== Prostaglandin G/H synthase 1 (PTGS1), Homo sapiens (entries 1 to 184 of 368) ==

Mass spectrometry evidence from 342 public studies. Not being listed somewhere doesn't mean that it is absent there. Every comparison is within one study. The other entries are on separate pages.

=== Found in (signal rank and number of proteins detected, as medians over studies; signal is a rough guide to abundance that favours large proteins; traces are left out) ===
• fibroblasts (Homo sapiens with Human betaherpesvirus 5) — #140 of 6900 (1 study)
• adipose tissue mast cells — #98 of 3000 (1 study)
• skin mast cells — #110 of 2900 (1 study)
• platelets — #180 of 3100 (7 studies, 160 to 360)
• urinary bladder — #280 of 4600 (1 study)
• KURAMOCHI cells — #310 of 5100 (1 study)
• SCC-25 cells — #260 of 3300 (1 study)
• occipital artery — #300 of 4200 (1 study)
• blood platelets — #240 of 2600 (4 studies, 170 to 480)
• cerebral thrombus — #130 of 530 (1 study)
• HFFF-TERT fibroblasts (Homo sapiens with human cytomegalovirus) — #420 of 5800 (1 study)
• THP-1 cells (Homo sapiens with Mycobacterium marinum) — #340 of 3100 (1 study)
• OVSAHO cells — #490 of 5000 (1 study)
• HFF-1 cells (Homo sapiens with Human betaherpesvirus 5) — #500 of 5100 (1 study)
• WI-38 cells — #390 of 2500 (1 study)
• hTERT-BJ-5ta fibroblasts — #370 of 2300 (1 study)
• RH36 cells — #540 of 4300 (1 study)
• blood — #490 of 3400 (1 study)
• endometrial stromal cells — #310 of 1300 (1 study)
• HFFF-TERT fibroblasts (Homo sapiens with Human betaherpesvirus 5) — #730 of 7000 (2 studies, 680 to 770)
• THP-1 cells — #600 of 4400 (7 studies, 280 to 4200)
• THP-1 macrophages — #690 of 4800 (10 studies, middle half 480 to 1200)
• HFF-1 cells (Homo sapiens with Monkeypox virus) — #550 of 3000 (1 study)
• HFF cells infected with parasites (Toxoplasma gondii with Homo sapiens) — #640 of 4000 (1 study)
• peripheral blood mononuclear cells — #800 of 6300 (3 studies, 420 to 1700)
• HFFF2 cells — #830 of 6700 (1 study)
• fibroblasts (Homo sapiens with Murine respirovirus) — #900 of 7300 (1 study)
• tumor-associated macrophages — #720 of 4700 (2 studies, 370 to 1100)
• mesangial cells — #880 of 6800 (1 study)
• temporal artery — #690 of 4200 (1 study)
• mature monocyte-derived dendritic cells (Homo sapiens with human herpesvirus 2) — #670 of 3800 (1 study)
• hepatic stellate cells — #920 of 6400 (1 study)
• endometrium — #730 of 4000 (1 study)
• mature monocyte-derived dendritic cells — #770 of 3800 (1 study)
• monocyte-derived mature dendritic cells — #820 of 3900 (1 study)
• red blood cells — #300 of 520 (2 studies, 220 to 380)
• monocyte-derived mature dendritic cells (Homo sapiens with Human alphaherpesvirus 2) — #820 of 3900 (1 study)
• NB4 cells — #820 of 3800 (1 study)
• epidermis — #500 of 1400 (2 studies, 360 to 640)
• thrombus — #560 of 1800 (2 studies, 140 to 980)
• stratum corneum — #800 of 3500 (1 study)
• iPSC-derived microglia — #940 of 4800 (4 studies, 580 to 1100)
• paraganglioma — #800 of 3500 (1 study)
• BJ-5ta cells — #1100 of 6400 (1 study)
• stem cell-derived cardiomyocyte aggregates — #870 of 4000 (1 study)
• monocyte-derived mature dendritic cells (Homo sapiens with Human alphaherpesvirus 1) — #860 of 3900 (1 study)
• skin-derived mast cells — #880 of 4100 (1 study)
• blood outgrowth endothelial cells — #1300 of 8300 (1 study)
• lung endothelial cells — #1300 of 8500 (1 study)
• mature monocyte-derived dendritic cells (Homo sapiens with human herpesvirus 1) — #850 of 3800 (1 study)
• brain endothelial cells — #1300 of 8500 (1 study)
• foreskin fibroblasts — #780 of 3000 (3 studies, 370 to 1700)
• coronary artery smooth muscle cells — #880 of 3600 (2 studies, 450 to 1300)
• gingival fibroblasts (Homo sapiens with Human alphaherpesvirus 1) — #1100 of 5200 (1 study)
• HEL cells — #1200 of 5500 (1 study)
• liver endothelial cells — #1500 of 8400 (1 study)
• iPSC-derived macrophages — #1100 of 4500 (4 studies, 790 to 1900)
• fibroblasts (Homo sapiens with human cytomegalovirus) — #1300 of 6600 (1 study)
• monocyte-derived dendritic cells — #760 of 2100 (1 study)
• microglia — #1400 of 7200 (1 study)
• MRC-5 cells — #1000 of 3600 (2 studies, 690 to 1300)
• HUVEC — #1300 of 6000 (7 studies, 520 to 3600)
• HFFF2 cells (Homo sapiens with Human betaherpesvirus 5) — #1400 of 6800 (1 study)
• cancer-associated fibroblasts — #1400 of 6400 (1 study)
• dental pulp stem cells — #1100 of 4400 (1 study)
• HFFF-TERT fibroblasts (Homo sapiens with Vaccinia virus) — #1500 of 6900 (2 studies, 1100 to 1800)
• kidney endothelial cells — #1600 of 8500 (1 study)
• HFFF-TERT fibroblasts — #1500 of 6900 (2 studies, 1300 to 1700)
• mural thrombus — #760 of 1700 (1 study)
• CD34+ bone marrow cells — #1200 of 4100 (1 study)
• aortic endothelial cells — #1400 of 6100 (2 studies, 640 to 2300)
• HFF-1 cells — #1300 of 4700 (4 studies, 540 to 3000)
• Hs68 cells — #640 of 1200 (1 study)
• NIH:OVCAR-3 cells — #1300 of 4900 (1 study)
• MRC-5 cells (Homo sapiens with Simian adenovirus Y25 with Severe acute respiratory syndrome coronavirus 2) — #1500 of 5900 (1 study)
• MEG-01 cells — #1700 of 7300 (2 studies, 360 to 3000)
• macrophages — #1200 of 3600 (2 studies, 710 to 1700)
• articular chondrocytes — #1700 of 7200 (1 study)
• ovarian carcinoma — #1300 of 4400 (1 study)
• cardiac fibroblasts — #1200 of 3200 (2 studies, 1000 to 1300)
• tumor — #1600 of 6200 (1 study)
• esophagus — #1300 of 4000 (4 studies, 870 to 1600)
• THP-1 macrophages (Homo sapiens with Vaccinia virus) — #1700 of 7200 (1 study)
• nasal mucosa — #1300 of 4000 (1 study)
• 3D bone model — #1200 of 3300 (1 study)
• liver sinusoidal endothelial cells — #1800 of 6800 (1 study)
• ovarian tumor — #1800 of 7300 (3 studies, 1300 to 2500)
• monocyte-derived macrophages — #1500 of 5000 (8 studies, middle half 1100 to 1700)
• mobilized peripheral blood CD34+ cells — #2000 of 8300 (1 study)
• pleura — #1600 of 5500 (1 study)
• appendix — #980 of 2000 (1 study)
• skin fibroblasts — #1400 of 4300 (8 studies, middle half 1100 to 1900)
• adipocytes — #1200 of 3000 (1 study)
• BJ fibroblasts — #1100 of 2500 (1 study)
• synovial fibroblasts — #1700 of 6000 (1 study)
• fibroblasts — #1800 of 6800 (5 studies, 140 to 2200)
• MUTZ-3 cells — #1400 of 4200 (1 study)
• dermal fibroblasts — #1600 of 5300 (10 studies, middle half 1400 to 2000)
• meibomian gland carcinoma cells — #1400 of 3800 (1 study)
• OVCAR-3 cells — #2100 of 8700 (2 studies, 340 to 3900)
• bone marrow mesenchymal stem cells — #1900 of 7100 (1 study)
• carotid atherosclerotic plaque — #1500 of 4400 (1 study)
• CD34+ hematopoietic stem/progenitor cells — #2000 of 7000 (1 study)
• brown adipocytes — #1300 of 3100 (1 study)
• HEL92.1.7 cells — #1800 of 5800 (1 study)
• BxPC-3 cells — #1400 of 3400 (2 studies)
• SCaBER cells — #1800 of 5400 (1 study)
• SET-2 cells — #1900 of 5900 (1 study)
• brain microvascular endothelial cells — #2000 of 6500 (2 studies, 1700 to 2300)
• colon — #1700 of 4400 (6 studies, 680 to 2800)
• pericytes — #2000 of 6500 (1 study)
• subcutaneous adipose tissue — #1600 of 3900 (1 study)
• Kasumi-1 cells — #1900 of 5200 (2 studies, 1700 to 2000)
• peripheral blood leukocytes — #1700 of 4100 (1 study)
• Merkel cell carcinoma xenograft tumor (Homo sapiens with Mus musculus) — #2700 of 11000 (1 study)
• UT-7 cells — #2000 of 5900 (1 study)
• colon submucosa/wall — #1400 of 3000 (1 study)
• A431/CCKBR cells — #1600 of 3500 (1 study)
• pericytes (Homo sapiens with Human immunodeficiency virus 1 with Severe acute respiratory syndrome coronavirus 2) — #2200 of 6500 (1 study)
• cardiac endothelial cells — #2500 of 8400 (1 study)
• cultured adipocytes — #2100 of 6000 (1 study)
• liver spheroids — #2100 of 5900 (1 study)
• right atrial appendage — #1700 of 3900 (1 study)
• skin — #1700 of 3700 (7 studies, 290 to 1900)
• bronchoalveolar lavage fluid — #1900 of 4600 (1 study)
• pericytes (Homo sapiens with Severe acute respiratory syndrome coronavirus 2) — #2200 of 6500 (1 study)
• proximal tubular epithelial cells — #2200 of 6400 (1 study)
• aortic smooth muscle cells — #2100 of 5300 (1 study)
• synovial membrane — #2400 of 7000 (1 study)
• AML blasts — #2200 of 5800 (2 studies)
• cartilage chondrocytes — #1600 of 3100 (1 study)
• bile duct — #2000 of 4600 (1 study)
• umbilical vein endothelial cells — #2200 of 5600 (2 studies, 920 to 3500)
• myospheres — #1500 of 2500 (1 study)
• DKFZ-BT66 cells — #2200 of 5700 (1 study)
• peripheral blood leukemia cells — #2300 of 5600 (3 studies, 1900 to 2700)
• 1BR3-hTERT cells — #2600 of 7400 (1 study)
• AML cells — #2400 of 6300 (2 studies, 800 to 4100)
• TEX cells — #2500 of 6800 (1 study)
• endothelial colony forming cells — #2800 of 8300 (1 study)
• VM-Cub-1 cells — #1500 of 2400 (1 study)
• placental villi — #1800 of 3200 (1 study)
• U1 cells (Homo sapiens with Human immunodeficiency virus 1) — #2500 of 6400 (1 study)
• KG-1 cells — #2400 of 6000 (1 study)
• monocytes (Homo sapiens with Zika virus) — #1700 of 2800 (1 study)
• esophageal epithelium — #1600 of 2500 (1 study)
• skull bone marrow — #2100 of 4300 (1 study)
• colorectal tumor — #3200 of 10000 (1 study)
• skin organoid epidermis — #2700 of 7100 (1 study)
• myotubes — #1600 of 2500 (1 study)
• colon mucosa — #2200 of 4600 (2 studies)
• SGBS preadipocytes — #1700 of 2600 (1 study)
• lung — #2900 of 7300 (4 studies, 1800 to 3900)
• pancreatic stroma — #2500 of 5300 (1 study)
• rectal cancer — #2100 of 4000 (1 study)
• acute myeloid leukemia cells — #2200 of 4300 (1 study)
• PLB-985 cells — #2600 of 5900 (1 study)
• monocytes — #1900 of 2900 (2 studies, 1700 to 2000)
• 2102Ep cells — #2000 of 3200 (1 study)
• anus — #1800 of 2600 (1 study)
• mesenchymal stem cells — #2900 of 6900 (2 studies, 1500 to 4300)
• iPSC-derived cardioids — #2400 of 4600 (1 study)
• craniopharyngioma — #2500 of 5300 (1 study)
• lung tumor — #2700 of 5700 (4 studies, 2300 to 4900)
• pancreatic tumor — #3200 of 8200 (2 studies)
• brain organoids (Homo sapiens with Oropouche virus) — #2600 of 5200 (1 study)
• soleus muscle — #2200 of 3600 (1 study)
• pheochromocytoma cells — #2200 of 3600 (1 study)
• muscle-tendon tissue — #2000 of 3000 (1 study)
• olfactory neuroepithelial cells — #2000 of 2900 (1 study)
• coronary artery endothelial cells — #2600 of 4800 (1 study)
• bone marrow mesenchymal stromal cells — #2600 of 4800 (2 studies, 1500 to 3700)
• skull — #2700 of 5100 (1 study)
• breast tumor — #2600 of 4900 (3 studies, 310 to 2900)
• adipose-derived stem cells — #2100 of 3100 (1 study)
• SKM-1 cells — #2900 of 6000 (1 study)
• HT-29 cells — #3700 of 9400 (2 studies, 3600 to 3700)
• kidney — #2600 of 4600 (2 studies, 1100 to 4100)
• U937 cells — #3000 of 5800 (5 studies, 1600 to 4100)
• A431 cells — #3600 of 7900 (3 studies, 2000 to 3700)
• N/TERT-1 keratinocytes — #3400 of 6900 (1 study)
• pelvis bone marrow — #3100 of 5500 (1 study)
• H460 cells — #3400 of 6500 (1 study)
• epidermis of skin equivalent — #2500 of 3700 (1 study)